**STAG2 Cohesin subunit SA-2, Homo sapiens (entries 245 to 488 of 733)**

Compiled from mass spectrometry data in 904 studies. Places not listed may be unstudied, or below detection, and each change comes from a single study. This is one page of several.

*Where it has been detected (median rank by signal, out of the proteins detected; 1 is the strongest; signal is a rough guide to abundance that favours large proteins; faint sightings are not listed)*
• SNU-423 cells | rank 2100 of 6600 (1 study)
• PC-3 cells | rank 1800 of 5200 (9 studies, middle half 1800 to 2700)
• OMM2.3 cells | rank 1500 of 3300 (1 study)
• Calu-3 cells | rank 2200 of 7400 (2 studies, 1400 to 3000)
• bladder cancer cell lines | rank 1800 of 4900 (1 study)
• SK-OV-3 cells | rank 1600 of 3900 (2 studies, 1500 to 1800)
• 22Rv1 cells | rank 1900 of 5200 (7 studies, 600 to 3300)
• H1792 cells | rank 1400 of 2900 (1 study)
• ovarian tumor | rank 2200 of 7300 (3 studies, 2000 to 2200)
• glioblastoma cells | rank 2100 of 6400 (5 studies, 960 to 4800)
• ERα-CALUX cells | rank 1800 of 4700 (1 study)
• exocrine pancreas parenchyma | rank 2000 of 5900 (1 study)
• H1299 cells | rank 2300 of 7500 (2 studies, 1400 to 3100)
• HFFF-TERT fibroblasts (Homo sapiens with Human betaherpesvirus 5) | rank 2200 of 7000 (2 studies, 1400 to 3000)
• pancreatic cancer cells | rank 2100 of 6300 (3 studies, 1400 to 3500)
• vertebra bone marrow | rank 1900 of 5400 (1 study)
• A2780 cells | rank 2300 of 7600 (2 studies, 1100 to 3500)
• LNCaP cells | rank 2100 of 6100 (6 studies, 910 to 3200)
• RC-K8 cells | rank 2300 of 7800 (1 study)
• HBLAK cells | rank 1300 of 2400 (1 study)
• MO3.13 cells | rank 1500 of 3200 (1 study)
• iPSC-derived cardiomyocytes | rank 2100 of 6200 (5 studies, 1600 to 3600)
• AML cells | rank 2100 of 6000 (3 studies, 2000 to 2100)
• Huh7 xenograft tumor (Homo sapiens with Mus musculus) | rank 1800 of 4400 (1 study)
• kidney tubulointerstitium | rank 2200 of 6800 (1 study)
• Kasumi-1 cells | rank 1800 of 4500 (3 studies, 1700 to 1900)
• articular chondrocytes | rank 2300 of 7200 (1 study)
• BLM cells | rank 2400 of 7700 (1 study)
• pelvis | rank 2000 of 5400 (1 study)
• induced regulatory T cells | rank 1600 of 3500 (1 study)
• DAOY cells | rank 2100 of 5900 (2 studies, 1100 to 3000)
• HEK293A cells | rank 1800 of 4400 (1 study)
• leukemic stem/progenitor cells | rank 2400 of 7800 (1 study)
• naive pluripotent stem cells | rank 1800 of 4300 (1 study)
• adipose tissue mast cells | rank 1500 of 3000 (1 study)
• A549 cells | rank 2200 of 6700 (22 studies, middle half 1600 to 2800)
• SIG-M5 cells | rank 2100 of 5800 (1 study)
• PSN1 cells | rank 2600 of 8900 (1 study)
• SupT1 cells | rank 1300 of 2300 (1 study)
• MM.1S cells | rank 2000 of 5400 (7 studies, 850 to 2600)
• melanoma | rank 2300 of 7400 (2 studies, 2300 to 2400)
• lentoid bodies | rank 2500 of 8700 (1 study)
• HCT116 cells | rank 2100 of 5600 (30 studies, middle half 1700 to 2400)
• vertebra | rank 2100 of 5700 (1 study)
• OKF6/TERT1 cells | rank 1800 of 4100 (1 study)
• OMM2.5 cells | rank 1600 of 3400 (1 study)
• UPMD2 cells | rank 1600 of 3200 (1 study)
• kidney cortex | rank 2200 of 6200 (1 study)
• BE(2)-C cells | rank 2000 of 5400 (2 studies, 1800 to 2300)
• SK-MEL-239 cells | rank 1900 of 4700 (1 study)
• H441 cells | rank 2400 of 7600 (3 studies, 1200 to 2700)
• colorectal cancer organoids | rank 2200 of 6300 (2 studies, 1500 to 2900)
• SKOV3-IP1 cells | rank 2200 of 6300 (1 study)
• lung adenocarcinoma cells | rank 2400 of 7100 (2 studies, 1700 to 3000)
• colon organoids | rank 2100 of 5400 (2 studies, 1800 to 2400)
• MRC-5 cells | rank 1900 of 4700 (2 studies, 1600 to 2300)
• teratoma | rank 1600 of 3400 (1 study)
• patient-derived glioblastoma cells | rank 1800 of 4100 (1 study)
• A431/CCKBR cells | rank 1700 of 3500 (1 study)
• SW1990 cells | rank 2400 of 7000 (1 study)
• CD8+ T cell clones | rank 1500 of 2800 (1 study)
• SW1463 cells | rank 2600 of 8600 (1 study)
• 92-1 cells | rank 1500 of 2900 (1 study)
• umbilical cord blood | rank 1300 of 2200 (1 study)
• tumor pericytes | rank 2100 of 5600 (1 study)
• HT-1080 cells | rank 2000 of 5000 (5 studies, 1300 to 3200)
• Huh1 cells | rank 2200 of 5900 (2 studies, 960 to 3500)
• BT12 cells | rank 1400 of 2400 (1 study)
• BT40 cells | rank 2000 of 4600 (1 study)
• bronchial epithelial cells | rank 1800 of 3700 (1 study)
• skin mast cells | rank 1600 of 2900 (1 study)
• MelJuSo cells | rank 2400 of 6700 (1 study)
• SUM159PT cells | rank 2200 of 5600 (5 studies, 780 to 2600)
• MRC-5 cells (Homo sapiens with Simian adenovirus Y25 with Severe acute respiratory syndrome coronavirus 2) | rank 2200 of 5900 (1 study)
• LGG275 astrocytoma cells | rank 2100 of 5300 (1 study)
• CD8+ CAR-T cells | rank 2300 of 6400 (1 study)
• frontal lobe | rank 1600 of 3000 (1 study)
• activated CD4+ T cells | rank 1700 of 3400 (1 study)
• lung | rank 2500 of 7300 (4 studies, 1600 to 3200)
• RPMI-8226 cells | rank 2300 of 6200 (2 studies, 2200 to 2400)
• 2102Ep cells | rank 1700 of 3200 (1 study)
• hematopoietic stem cells | rank 1700 of 3500 (1 study)
• NBL-S cells | rank 1800 of 3900 (1 study)
• MEG-01 cells | rank 2500 of 7300 (2 studies, 2400 to 2700)
• MNT-1 cells | rank 2300 of 5800 (2 studies, 1700 to 2800)
• EA.hy926 cells | rank 2600 of 7900 (2 studies, 2300 to 3000)
• pancreatic tumor | rank 2700 of 8200 (2 studies, 1800 to 3700)
• breast cell lines | rank 1400 of 2300 (1 study)
• breast | rank 2400 of 6600 (2 studies, 1300 to 3600)
• esophagus | rank 2300 of 5900 (2 studies, 2000 to 2700)
• MCF10A cells | rank 2500 of 6800 (6 studies, 950 to 2900)
• UPMM3 cells | rank 1700 of 3200 (1 study)
• PC-3 and PC-3M cells | rank 1500 of 2600 (1 study)
• hESC-derived organoids | rank 2600 of 7200 (1 study)
• glioblastoma stem cells | rank 1600 of 2900 (2 studies, 1100 to 2200)
• SW48 cells | rank 1800 of 3400 (1 study)
• HUVEC-CS cells | rank 2300 of 5900 (1 study)
• U2OS cells | rank 2400 of 6400 (13 studies, middle half 1900 to 2800)
• MV4-11 cells | rank 2400 of 6300 (6 studies, 1300 to 2900)
• pancreatic neuroendocrine neoplasm | rank 2500 of 7000 (1 study)
• THP-1 macrophages | rank 2300 of 5500 (6 studies, 1400 to 3600)
• patient-derived tumoroids | rank 2500 of 6600 (1 study)
• HepG2 cells | rank 2700 of 7700 (13 studies, middle half 2300 to 2900)
• ovarian carcinoma | rank 2000 of 4400 (1 study)
• CHME3 cells | rank 1900 of 3800 (1 study)
• testis | rank 2300 of 5700 (1 study)
• aortic endothelial cells | rank 2400 of 6100 (2 studies, 1100 to 3800)
• THP-1 cells (Homo sapiens with Semliki Forest virus) | rank 2200 of 4900 (1 study)
• SK-MEL-28 cells | rank 3200 of 11000 (1 study)
• NT2-D1 cells | rank 2100 of 4800 (1 study)
• organotypic epidermis | rank 2500 of 6700 (1 study)
• intermediate monocytes | rank 2000 of 4100 (1 study)
• hTERT RPE-1 cells | rank 2700 of 7800 (2 studies, 2700 to 2800)
• NCI-H292 cells | rank 2400 of 6000 (1 study)
• N/TERT keratinocytes | rank 2100 of 4700 (1 study)
• cortical plate | rank 1600 of 2600 (1 study)
• trophectoderm-like cells | rank 2900 of 8600 (1 study)
• NLF cells | rank 1900 of 3600 (1 study)
• OVCAR-8 cells | rank 2500 of 6300 (2 studies, 1900 to 3000)
• skull | rank 2200 of 5100 (1 study)
• DLD-1 cells | rank 2100 of 4600 (7 studies, 1300 to 3500)
• bone marrow plasma cells | rank 2400 of 5900 (1 study)
• kidney tubular epithelial cells | rank 3000 of 9200 (1 study)
• SK-MEL-147 cells | rank 2800 of 8000 (1 study)
• double-positive cells | rank 2400 of 5800 (1 study)
• skin-derived mast cells | rank 2000 of 4100 (1 study)
• skin fibroblasts | rank 2400 of 5700 (3 studies, 2100 to 6000)
• cortical organoids | rank 2200 of 4900 (3 studies, 700 to 3200)
• MFM223 and MDA-MB-231 cells | rank 2700 of 6900 (1 study)
• ChiPS4 cells | rank 2000 of 3900 (1 study)
• iPSC-derived podocytes | rank 1900 of 3400 (1 study)
• cancer cell lines | rank 2700 of 6900 (2 studies, 1600 to 3800)
• H9 embryonic stem cells | rank 2200 of 4600 (1 study)
• cardiac organoids | rank 2600 of 6600 (1 study)
• skull bone marrow | rank 2200 of 4300 (1 study)
• glioma stem cells | rank 2800 of 7000 (3 studies, 2100 to 4000)
• KMS-34 cells | rank 2300 of 4700 (1 study)
• U251 cells | rank 2700 of 6600 (2 studies, 2000 to 3400)
• neural stem cells | rank 3000 of 8400 (2 studies, 2000 to 4000)
• proximal tubular epithelial cells | rank 2600 of 6400 (1 study)
• KM12C cells | rank 2700 of 6800 (1 study)
• HepAD38 cells | rank 2200 of 4400 (1 study)
• iPSC-derived cardiomyocyte differentiation culture | rank 2200 of 4400 (1 study)
• dermal microvascular endothelial cells | rank 2700 of 6700 (2 studies, 2400 to 3100)
• ARPE-19 cells | rank 2700 of 6600 (2 studies, 2600 to 2900)
• metastatic pancreatic ductal adenocarcinoma tumor | rank 2800 of 7000 (1 study)
• monocytes (Homo sapiens with Zika virus) | rank 1800 of 2800 (1 study)
• bone marrow stromal stem cells | rank 2100 of 3700 (1 study)
• HEL cells | rank 2500 of 5500 (1 study)
• CHLA-266 cells | rank 1800 of 2700 (1 study)
• HUVEC | rank 3200 of 8500 (3 studies, 3100 to 4100)
• mesenchymal stem cells | rank 2900 of 6900 (2 studies, 2200 to 3500)
• mammary epithelial and breast cancer cell lines | rank 2300 of 4300 (1 study)
• SK-N-BE(2)-C cells | rank 2400 of 4700 (1 study)
• placental villi (Homo sapiens with Zika virus) | rank 2000 of 3200 (1 study)
• Hs 578T cells | rank 2600 of 5600 (2 studies, 1900 to 3400)
• LX-2 cells | rank 3000 of 7300 (2 studies, 2500 to 3400)
• bone marrow mesenchymal stem cells | rank 2900 of 7100 (1 study)
• imBMEP-A cells | rank 2100 of 3500 (1 study)
• Expi293F cells | rank 2000 of 3400 (1 study)
• 143B cells | rank 2400 of 4500 (1 study)
• KGN cells | rank 2300 of 4100 (1 study)
• astrocytes (Homo sapiens with Human immunodeficiency virus 1 with Severe acute respiratory syndrome coronavirus 2) | rank 2700 of 5600 (1 study)
• neurons | rank 2700 of 5800 (1 study)
• pancreatic stroma | rank 2600 of 5300 (1 study)
• diffuse intrinsic pontine glioma cells | rank 1800 of 2600 (1 study)
• HSC-6 cells | rank 2000 of 3200 (1 study)
• pancreas | rank 2800 of 6200 (3 studies, 2100 to 3300)
• LUHMES cells | rank 2500 of 4700 (2 studies, 2000 to 3000)
• pancreatic islets | rank 3000 of 6900 (1 study)
• LN-229 cells | rank 1900 of 2900 (1 study)
• telencephalic organoids | rank 2800 of 5900 (1 study)
• U-87 MG cells | rank 3100 of 7400 (3 studies, 1400 to 3200)
• placental villi | rank 2000 of 3200 (1 study)
• colorectal tumor | rank 2800 of 6100 (3 studies, 2500 to 3700)
• kidney organoids | rank 2200 of 3800 (2 studies, 2200 to 2300)
• cancer-associated fibroblasts | rank 3000 of 6700 (2 studies, 2400 to 3500)
• transplanted colon organoids | rank 2500 of 4700 (1 study)
• brain organoids (Homo sapiens with Oropouche virus) | rank 2600 of 5200 (1 study)
• DU145 cells | rank 2900 of 6200 (2 studies, 2600 to 3200)
• A375 cells | rank 2900 of 6200 (10 studies, middle half 2300 to 3500)
• pericytes | rank 3000 of 6500 (1 study)
• induced neurons | rank 3200 of 7600 (3 studies, 1300 to 4700)
• AC16 cells | rank 3000 of 6500 (2 studies, 2800 to 3200)
• CuFi-5 cells | rank 2300 of 3700 (1 study)
• iPSC-derived myoblasts | rank 2800 of 5700 (1 study)
• liver sinusoidal endothelial cells | rank 3100 of 6800 (1 study)
• colon mucosa | rank 2600 of 4900 (1 study)
• A549 cells (Homo sapiens with Severe acute respiratory syndrome coronavirus 2) | rank 2900 of 6000 (2 studies, 2800 to 3100)
• osteoblasts | rank 3200 of 7100 (1 study)
• soleus muscle | rank 2900 of 5800 (1 study)
• luminal progenitor cells | rank 2900 of 5800 (1 study)
• astrocytes (Homo sapiens with Severe acute respiratory syndrome coronavirus 2) | rank 2800 of 5600 (1 study)
• synovial membrane | rank 3200 of 7000 (1 study)
• cerebellum | rank 2300 of 3500 (2 studies, 2100 to 2400)
• liver | rank 2700 of 5100 (7 studies, 2400 to 4900)
• HFF-1 cells | rank 3300 of 7200 (2 studies, 3100 to 3400)
• iPSC-derived midbrain progenitor cells | rank 3100 of 6700 (1 study)
• Caco-2 cells | rank 2800 of 5200 (5 studies, 300 to 3500)
• lung tumor | rank 3200 of 6800 (2 studies, 3100 to 3200)
• EBC-1 cells | rank 3200 of 7100 (1 study)
• keratinocytes | rank 2500 of 4200 (2 studies, 2100 to 2900)
• colon goblet cells | rank 3200 of 6800 (1 study)
• colon | rank 2600 of 4400 (4 studies, 2300 to 2700)
• NCI-H2030 cells | rank 2900 of 5600 (2 studies, 2700 to 3100)
• adrenal gland | rank 3200 of 6900 (2 studies)
• astrocytes | rank 2900 of 5600 (1 study)
• BJ-5ta cells | rank 3100 of 6400 (1 study)
• brain endothelial cells | rank 3600 of 8500 (1 study)
• oral squamous cell carcinoma | rank 2600 of 4600 (1 study)
• pericytes (Homo sapiens with Human immunodeficiency virus 1 with Severe acute respiratory syndrome coronavirus 2) | rank 3100 of 6500 (1 study)
• SCC13 cells | rank 2600 of 4400 (1 study)
• iPSC-derived macrophages | rank 3300 of 7200 (2 studies, 3100 to 3600)
• mature monocyte-derived dendritic cells | rank 2400 of 3800 (1 study)
• exocrine pancreas | rank 3200 of 6700 (1 study)
• KG-1a cells | rank 3100 of 6000 (1 study)
• A549-ACE2 cells (Homo sapiens with Severe acute respiratory syndrome-related coronavirus) | rank 3000 of 5700 (1 study)
• iPSC-derived neurons | rank 2700 of 4600 (3 studies, 2300 to 3000)
• SK-HEP-1 cells | rank 2400 of 3600 (1 study)
• ABC-1 cells | rank 2300 of 3300 (1 study)
• breast tumor | rank 2800 of 4700 (4 studies, 2600 to 3200)
• iPSC-derived dopaminergic neurons | rank 3800 of 8800 (1 study)
• pheochromocytoma cells | rank 2400 of 3600 (1 study)
• skeletal muscle | rank 2900 of 5100 (1 study)
• retinal pigment epithelium | rank 3400 of 7100 (1 study)
• LS174T cells | rank 2800 of 4700 (2 studies, 2100 to 3500)
• macrophages | rank 2500 of 3900 (1 study)
• HK-2 cells | rank 2800 of 4600 (2 studies, 2400 to 3100)
• trophoblast stem cells | rank 2700 of 4400 (1 study)
• pericytes (Homo sapiens with Severe acute respiratory syndrome coronavirus 2) | rank 3300 of 6500 (1 study)
• brain | rank 3100 of 5700 (2 studies, 2800 to 3400)
• bile duct | rank 2800 of 4600 (1 study)
• umbilical vein endothelial cells | rank 3100 of 5500 (4 studies, 1500 to 4000)
• craniopharyngioma | rank 2500 of 3600 (1 study)
• dermal lymphatic endothelial cells | rank 2900 of 4600 (1 study)
• monocyte-derived macrophages | rank 3200 of 5700 (3 studies, 2700 to 3400)
• SK-MEL-2 cells | rank 3400 of 6600 (1 study)
• induced hepatocytes | rank 3200 of 5900 (1 study)
• PANC-1 cells | rank 3600 of 7200 (4 studies, 1400 to 4200)
• hepatocytes | rank 3100 of 5200 (2 studies, 2700 to 3400)
• HBEC3-KT cells | rank 2900 of 4600 (1 study)
• brain microvascular endothelial cells | rank 3500 of 6300 (2 studies, 3400 to 3500)
• stem cell-derived cardiomyocyte aggregates | rank 2800 of 4000 (1 study)
• tonsil | rank 3100 of 5000 (1 study)